## Sprr2h, Small proline-rich protein 2H, Mus musculus

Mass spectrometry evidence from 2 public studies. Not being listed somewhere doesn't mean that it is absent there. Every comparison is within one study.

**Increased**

back skin of adult mice; imiquimod with vehicle gel vs vehicle gel only: quantified only in IMQ + vehicle (n=6)

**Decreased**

cultured mouse keratinocytes co-cultured with dermal fibroblasts; Foxn1 overexpression vs GFP control, both in hypoxia: 2-fold
back skin of adult mice; cligosiban vs vehicle gel, both with imiquimod: 1.7-fold (n=6)
back skin of adult mice; anti-IL-17RA antibody vs vehicle gel, both with imiquimod: 2.4-fold (n=6)